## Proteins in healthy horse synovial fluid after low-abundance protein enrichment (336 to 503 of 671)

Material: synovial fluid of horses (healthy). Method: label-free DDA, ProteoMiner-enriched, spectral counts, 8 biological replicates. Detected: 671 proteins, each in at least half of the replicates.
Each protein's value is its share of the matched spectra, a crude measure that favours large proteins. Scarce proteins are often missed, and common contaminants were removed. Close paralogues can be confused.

| rank | gene name | accession | protein | share (%) | detected in |
| --- | --- | --- | --- | --- | --- |
| 336 | XPO1 | A0A3Q2IHI6 | Exportin-1 | 0.04 | 4/8 |
| 337 | NIBAN1 | A0A9L0THA7 | Niban apoptosis regulator 1 | 0.039 | 7/8 |
| 338 | TMOD3 | F6PZY1 | Tropomodulin 3 | 0.039 | 7/8 |
| 339 | PPP2CB | A0A9L0S645 | Serine/threonine-protein phosphatase | 0.039 | 6/8 |
| 340 | HNRNPF | F6X7G5 | Heteroous nuclear ribonucleoprotein F | 0.039 | 7/8 |
| 341 | FRZB | F6WNV3 | Secreted frizzled-related protein 3 | 0.039 | 7/8 |
| 342 | RAB1A | A0A3Q2KRL5 | small monomeric GTPase | 0.038 | 8/8 |
| 343 | VAV1 | F6VK33 | Proto-oncogene vav | 0.038 | 5/8 |
| 344 | DNM2 | F6UGD6 | Dynamin-2 | 0.038 | 4/8 |
| 345 | RAB11A | K9KCI9 | small monomeric GTPase | 0.038 | 7/8 |
| 346 | HTRA1 | A0A3Q2H9Q8 | Serine protease HTRA1 | 0.038 | 8/8 |
| 347 | CPB2 | A0A5F5PLV2 | Carboxypeptidase B2 | 0.037 | 7/8 |
| 348 | K9K4P0 | K9K4P0 | Platelet-activating factor acetylhydrolase IB subunit alpha2 | 0.037 | 8/8 |
| 349 | IFI30 | F7BN14 | Gamma-interferon-inducible lysosomal thiol reductase | 0.037 | 7/8 |
| 350 | PLIN3 | A0A9L0SRM1 | Perilipin 3 | 0.037 | 6/8 |
| 351 | LCP1 | A0A5F5Q0H5 | Lymphocyte cytosolic protein 1 | 0.036 | 6/8 |
| 352 | ALDH7A1 | A0A9L0R3Y5 | Alpha-aminoadipic semialdehyde dehydrogenase | 0.036 | 6/8 |
| 353 | LOC102150143 | F6ZPQ6 | Serum amyloid A protein | 0.036 | 4/8 |
| 354 | COL15A1 | F6Q947 | Collagen alpha-1(XV) chain | 0.036 | 7/8 |
| 355 | PRKAR1A | A0A9L0TGY4 | cAMP-dependent protein kinase type I-alpha regulatory subunit | 0.036 | 7/8 |
| 356 | ZYX | F7DZB2 | Zyxin | 0.036 | 5/8 |
| 357 | NCL | F6X3K0 | Nucleolin | 0.036 | 4/8 |
| 358 | ACLY | A0A3Q2HPV4 | ATP-citrate synthase | 0.036 | 5/8 |
| 359 | DIAPH1 | F6Y6I7 | Protein diaphanous homolog 1 | 0.035 | 4/8 |
| 360 | TNPO1 | A0A9L0RSQ9 | Transportin-1 | 0.035 | 5/8 |
| 361 | RNH1 | A0A3Q2GW51 | Ribonuclease inhibitor | 0.035 | 8/8 |
| 362 | UBB | Q8MKD1 | Polyubiquitin-B | 0.035 | 8/8 |
| 363 | PSMC3 | F6R449 | 26S proteasome regulatory subunit 6A | 0.035 | 7/8 |
| 364 | PTPN6 | F6U9W6 | Tyrosine-protein phosphatase non-receptor type | 0.034 | 5/8 |
| 365 | A0A9L0TTZ9 | A0A9L0TTZ9 | Ig-like domain-containing protein | 0.034 | 8/8 |
| 366 | K9KBH6 | K9KBH6 | Tubulin beta chain-like protein | 0.034 | 7/8 |
| 367 | RPL30 | F6YBQ6 | Large ribosomal subunit protein eL30 | 0.034 | 7/8 |
| 368 | THBS1 | F6YR34 | Thrombospondin-1 | 0.034 | 6/8 |
| 369 | KCTD12 | A0A5F5PZS2 | Potassium channel tetramerization domain containing 12 | 0.033 | 8/8 |
| 370 | F6T1A4 | F6T1A4 | Large ribosomal subunit protein uL11 | 0.033 | 7/8 |
| 371 | VCAN | A0A5F5PVK6 | Versican core protein | 0.032 | 7/8 |
| 372 | SCG3 | A0A9L0RZR1 | Secretogranin-3 | 0.032 | 8/8 |
| 373 | NAGK | A0A3Q2HGK0 | N-acetyl-D-glucosamine kinase | 0.032 | 8/8 |
| 374 | RPS3 | F7BA94 | Small ribosomal subunit protein uS3 | 0.032 | 6/8 |
| 375 | DSTN | F7CL80 | Destrin, actin depolymerizing factor | 0.032 | 7/8 |
| 376 | DPYSL3 | A0A9L0SCI0 | Dihydropyrimidinase like 3 | 0.032 | 7/8 |
| 377 | LOC111771821 | A0A9L0SN31 | Ribosomal protein S4 X-linked | 0.032 | 5/8 |
| 378 | APOM | F6UEG9 | Apolipoprotein M | 0.032 | 7/8 |
| 379 | PARK7 | A0A9L0SBB9 | protein deglycase | 0.032 | 5/8 |
| 380 | ACTR2 | F6WM79 | Actin-related protein 2 | 0.032 | 4/8 |
| 381 | A0A9L0SR64 | A0A9L0SR64 | Glutathione S-transferase | 0.031 | 6/8 |
| 382 | PCBP2 | A0A3Q2H8C6 | Poly(rC) binding protein 2 | 0.031 | 8/8 |
| 383 | ACTR1A | F6QXY2 | Actin related protein 1A | 0.031 | 8/8 |
| 384 | GALK1 | F7DHW2 | Galactokinase 1 | 0.03 | 6/8 |
| 385 | MRC2 | F6SEM5 | C-type mannose receptor 2 | 0.03 | 7/8 |
| 386 | Spi2-14 | B5BV13 | Alpha-1-antitrypsin | 0.03 | 8/8 |
| 387 | F7 | F7ABW7 | Coagulation factor VII | 0.03 | 6/8 |
| 388 | ATG3 | A0A3Q2L0A4 | Ubiquitin-like-conjugating enzyme ATG3 | 0.03 | 7/8 |
| 389 | ARF4 | A0A9L0TB36 | ADP-ribosylation factor | 0.03 | 7/8 |
| 390 | HNRNPL | F6RTD6 | Heteroous nuclear ribonucleoprotein L | 0.029 | 6/8 |
| 391 | GPD1 | A0A3Q2HV72 | Glycerol-3-phosphate dehydrogenase | 0.029 | 4/8 |
| 392 | MARCKS | A0A3Q2I5K2 | Myristoylated alanine-rich C-kinase substrate | 0.029 | 6/8 |
| 393 | GNAI2 | A0A9L0TJ76 | Guanine nucleotide-binding protein G(i) subunit alpha-2 | 0.029 | 7/8 |
| 394 | CCT6A | F7CG77 | Chaperonin containing TCP1 subunit 6A | 0.029 | 5/8 |
| 395 | LOC111769984 | A0A9L0SGN5 | Lipid-binding serum glycoprotein N-terminal domain-containing protein | 0.029 | 6/8 |
| 396 | MAPK1 | A0A9L0TEM9 | Mitogen-activated protein kinase | 0.029 | 4/8 |
| 397 | RACK1 | F7AWX3 | Small ribosomal subunit protein RACK1 | 0.029 | 6/8 |
| 398 | TPI1 | F6TZS9 | Triosephosphate isomerase | 0.029 | 6/8 |
| 399 | NANS | F6YM24 | N-acetylneuraminate-9-phosphate synthase | 0.029 | 5/8 |
| 400 | NUCB2 | A0A9L0TMZ6 | Nucleobindin 2 | 0.029 | 4/8 |
| 401 | PSMC6 | A0A3Q2HJT9 | 26S proteasome regulatory subunit 10B | 0.028 | 5/8 |
| 402 | VPS26A | A0A9L0TPG2 | VPS26 retromer complex component A | 0.028 | 5/8 |
| 403 | HNRNPA1 | F6YZ44 | Heteroous nuclear ribonucleoprotein A1 | 0.028 | 4/8 |
| 404 | AARS1 | F6XX28 | Alanine--tRNA ligase | 0.028 | 6/8 |
| 405 | Eqca-16 | Q95480 | MHC class I antigen | 0.027 | 4/8 |
| 406 | APBB1IP | F6WE40 | Amyloid beta A4 precursor protein-binding family B member 1-interacting protein | 0.027 | 5/8 |
| 407 | IGFALS | A0A3Q2LBE4 | Insulin-like growth factor-binding protein complex acid labile subunit | 0.027 | 5/8 |
| 408 | HPX | F6X1I8 | Hemopexin | 0.027 | 5/8 |
| 409 | CHRDL2 | A0A3Q2I865 | Chordin like 2 | 0.027 | 4/8 |
| 410 | STRAP | F6T5Q6 | Serine-threonine kinase receptor-associated protein | 0.027 | 5/8 |
| 411 | GAS1 | A0A9L0R3U8 | Growth arrest specific 1 | 0.027 | 6/8 |
| 412 | EHMT1 | A0A9L0S4R7 | [histone H3]-lysine(9) N-methyltransferase | 0.027 | 7/8 |
| 413 | SCGB1A1A | I1VZ96 | Uteroglobin | 0.027 | 8/8 |
| 414 | LOC111770943 | A0A3Q2HHA1 | Acid ceramidase | 0.027 | 4/8 |
| 415 | CYRIA | A0A3Q2HY64 | CYFIP related Rac1 interactor A | 0.027 | 5/8 |
| 416 | RPS2 | A0A5F5Q172 | Small ribosomal subunit protein uS5 | 0.027 | 4/8 |
| 417 | ARPC1B | A0A5F5PRS7 | Actin related protein 2/3 complex subunit 1B | 0.027 | 5/8 |
| 418 | CILP2 | F7CCP9 | Cartilage intermediate layer protein 2 | 0.026 | 8/8 |
| 419 | PDIA6 | A0A9L0RAL3 | Protein disulfide-isomerase A6 | 0.026 | 4/8 |
| 420 | GARS1 | F7CMB4 | Glycine--tRNA ligase | 0.026 | 6/8 |
| 421 | PCNA | F6R950 | DNA sliding clamp PCNA | 0.026 | 5/8 |
| 422 | DDX3X | A0A3Q2I5E1 | RNA helicase | 0.026 | 4/8 |
| 423 | HNRNPU | A0A9L0RMH2 | Heterogeneous nuclear ribonucleoprotein U | 0.026 | 4/8 |
| 424 | PLA2G7 | A0A9L0S6X4 | 1-alkyl-2-acetylglycerophosphocholine esterase | 0.026 | 6/8 |
| 425 | ATP6V1E1 | A0A9L0T6P7 | ATPase H+ transporting V1 subunit E1 | 0.025 | 6/8 |
| 426 | GLRX3 | A0A9L0TUL0 | Glutaredoxin 3 | 0.025 | 7/8 |
| 427 | GFPT1 | A0A9L0SRQ5 | glutamine--fructose-6-phosphate transaminase (isomerizing) | 0.025 | 5/8 |
| 428 | AP2M1 | A0A5F5PGP7 | AP-2 complex subunit mu | 0.025 | 4/8 |
| 429 | ATG7 | A0A3Q2LU36 | Ubiquitin-like modifier-activating enzyme ATG7 | 0.025 | 5/8 |
| 430 | IGFBP4 | F7B7A1 | Insulin-like growth factor-binding protein 4 | 0.025 | 6/8 |
| 431 | RAC3 | F7AJV4 | small monomeric GTPase | 0.025 | 8/8 |
| 432 | C2 | A0A3Q2IDE0 | Complement C2 | 0.025 | 8/8 |
| 433 | MYL12A | F6YAZ9 | Myosin light chain 12A | 0.025 | 7/8 |
| 434 | A0A9L0T3L1 | A0A9L0T3L1 | 60S ribosomal protein L6 | 0.025 | 6/8 |
| 435 | COPG1 | F7CY72 | Coatomer subunit gamma | 0.025 | 5/8 |
| 436 | B2M | P30441 | Beta-2-microglobulin | 0.024 | 4/8 |
| 437 | ACO1 | A0A9L0STE1 | Cytoplasmic aconitate hydratase | 0.024 | 5/8 |
| 438 | RAB7A | A0A9L0SM62 | Ras-related protein Rab-7a | 0.024 | 6/8 |
| 439 | ECRG4 | F7A5X2 | ECRG4 augurin | 0.024 | 7/8 |
| 440 | LOC100051754 | A0A3Q2H613 | Prothymosin alpha | 0.024 | 6/8 |
| 441 | PSMD4 | A0A9L0SGU5 | 26S proteasome non-ATPase regulatory subunit 4 | 0.024 | 6/8 |
| 442 | TXNL1 | F6WYZ3 | Thioredoxin-like protein 1 | 0.024 | 5/8 |
| 443 | SEPTIN7 | A0A9L0TQH4 | Septin | 0.024 | 6/8 |
| 444 | RPS7 | F7DBJ7 | 40S ribosomal protein S7 | 0.024 | 6/8 |
| 445 | ATP6AP2 | A0A9L0TF38 | Renin receptor | 0.024 | 5/8 |
| 446 | CD109 | A0A3Q2H3X2 | CD109 antigen | 0.023 | 6/8 |
| 447 | VWF | A0A9L0R734 | von Willebrand factor | 0.023 | 8/8 |
| 448 | RPS5 | A0A5F5PQJ7 | Small ribosomal subunit protein uS7 | 0.023 | 7/8 |
| 449 | RPS25 | A0A9L0SZT2 | Small ribosomal subunit protein eS25 | 0.023 | 7/8 |
| 450 | YWHAG | A0A9L0TDW3 | Tyrosine 3-monooxygenase/tryptophan 5-monooxygenase activation protein gamma | 0.023 | 8/8 |
| 451 | TXN | O97508 | Thioredoxin | 0.023 | 7/8 |
| 452 | ATP6AP1 | F7DG10 | ATPase H+ transporting accessory protein 1 | 0.023 | 8/8 |
| 453 | LDHB | A0A3Q2LJK9 | L-lactate dehydrogenase | 0.023 | 4/8 |
| 454 | A0A9L0R2D4 | A0A9L0R2D4 | Parathymosin | 0.023 | 5/8 |
| 455 | RAC1 | A0A9L0SS69 | small monomeric GTPase | 0.023 | 8/8 |
| 456 | PSMD2 | F6UQI3 | 26S proteasome non-ATPase regulatory subunit 2 | 0.023 | 4/8 |
| 457 | CD14 | Q9TTT3 | Monocyte differentiation antigen CD14 | 0.023 | 8/8 |
| 458 | CASP1 | Q9TV13 | Caspase-1 | 0.023 | 5/8 |
| 459 | TCN2 | A0A9L0TR27 | Transcobalamin-2 | 0.022 | 6/8 |
| 460 | COPA | A0A3Q2HWW0 | Coatomer subunit alpha | 0.022 | 5/8 |
| 461 | VARS1 | F6UXK2 | Valine--tRNA ligase | 0.022 | 5/8 |
| 462 | TGM2 | F7DA17 | Protein-glutamine gamma-glutamyltransferase 2 | 0.022 | 8/8 |
| 463 | RENBP | F7B0V7 | N-acylglucosamine 2-epimerase | 0.022 | 4/8 |
| 464 | RBMX | A0A3Q2HGZ8 | RNA binding motif protein X-linked | 0.022 | 7/8 |
| 465 | LMNA | A0A9L0RWC4 | Prelamin-A/C | 0.022 | 4/8 |
| 466 | GFPT2 | F6Z640 | glutamine--fructose-6-phosphate transaminase (isomerizing) | 0.022 | 7/8 |
| 467 | RAB14 | A0A9L0S7M8 | Ras-related protein Rab-14 | 0.022 | 4/8 |
| 468 | RPL4 | F6VX41 | Large ribosomal subunit protein uL4 | 0.022 | 5/8 |
| 469 | PPA1 | L7MRR5 | inorganic diphosphatase | 0.022 | 6/8 |
| 470 | PSME1 | A0A9L0SQJ4 | Proteasome activator complex subunit 1 | 0.021 | 5/8 |
| 471 | TCP1 | A0A3Q2HLJ5 | T-complex protein 1 subunit alpha | 0.021 | 5/8 |
| 472 | CCT8 | A0A9L0T8Z9 | T-complex protein 1 subunit theta | 0.021 | 6/8 |
| 473 | CSK | A0A3Q2HGY5 | Tyrosine-protein kinase | 0.021 | 4/8 |
| 474 | CDC37 | A0A9L0S7L3 | Hsp90 co-chaperone Cdc37 | 0.021 | 5/8 |
| 475 | A0A9L0R7I8 | A0A9L0R7I8 | C-C motif chemokine | 0.021 | 5/8 |
| 476 | S100A6 | O77691 | Protein S100-A6 | 0.021 | 8/8 |
| 477 | PRKCD | A0A9L0SNH0 | protein kinase C | 0.021 | 4/8 |
| 478 | H1-2 | F6S2F8 | H1.3 linker histone, cluster member | 0.021 | 7/8 |
| 479 | CCT3 | F6V3D5 | T-complex protein 1 subunit gamma | 0.021 | 5/8 |
| 480 | EEF1B2 | F6X756 | Eukaryotic translation elongation factor 1 beta 2 | 0.021 | 7/8 |
| 481 | HNRNPAB | A0A9L0SWC0 | Heterogeneous nuclear ribonucleoprotein A/B | 0.02 | 7/8 |
| 482 | SH3GL1 | A0A3Q2H1S2 | Endophilin-A2 | 0.02 | 6/8 |
| 483 | LOC100072592 | A0A9L0SGN6 | Purine nucleoside phosphorylase | 0.02 | 6/8 |
| 484 | YBX1 | A0A9L0T6U4 | Y-box binding protein 1 | 0.02 | 4/8 |
| 485 | H1-10 | A0A9L0RBP9 | H1.10 linker histone | 0.02 | 6/8 |
| 486 | OSTF1 | L7MRX8 | Osteoclast-stimulating factor 1 | 0.02 | 4/8 |
| 487 | EEF1D | A0A9L0TU59 | Elongation factor 1-delta | 0.02 | 4/8 |
| 488 | NID2 | F6VYL1 | Nidogen 2 | 0.02 | 5/8 |
| 489 | A0A3Q2HLY5 | A0A3Q2HLY5 | Hsc70-interacting protein-like protein | 0.02 | 5/8 |
| 490 | CPVL | F6R5V4 | Probable serine carboxypeptidase CPVL | 0.02 | 5/8 |
| 491 | CDA | F7BMU5 | cytidine deaminase | 0.019 | 5/8 |
| 492 | MTAP | F7C819 | S-methyl-5'-thioadenosine phosphorylase | 0.019 | 6/8 |
| 493 | MAP2K1 | A0A9L0T611 | Dual specificity mitogen-activated protein kinase kinase 1 | 0.019 | 4/8 |
| 494 | PXN | A0A3Q2ICH4 | Paxillin | 0.019 | 4/8 |
| 495 | LSP1 | A0A9L0SA76 | Lymphocyte specific protein 1 | 0.019 | 4/8 |
| 496 | RPS20 | F6RX11 | Small ribosomal subunit protein uS10 | 0.019 | 5/8 |
| 497 | COL5A1 | A0A5F5PRZ7 | Collagen type V alpha 1 chain | 0.019 | 5/8 |
| 498 | RAB8B | K9K4B2 | small monomeric GTPase | 0.019 | 4/8 |
| 499 | VASP | F6VZY5 | Vasodilator-stimulated phosphoprotein | 0.018 | 4/8 |
| 500 | EQMHCB4 | Q30485 | MHC class I heavy chain | 0.018 | 4/8 |
| 501 | Spi2-5 | B5BV04 | Alpha-1-antitrypsin | 0.018 | 8/8 |
| 502 | NID1 | F6XH19 | Nidogen-1 | 0.018 | 8/8 |
| 503 | AK1 | A0A3Q2IFY3 | Adenylate kinase isoenzyme 1 | 0.018 | 6/8 |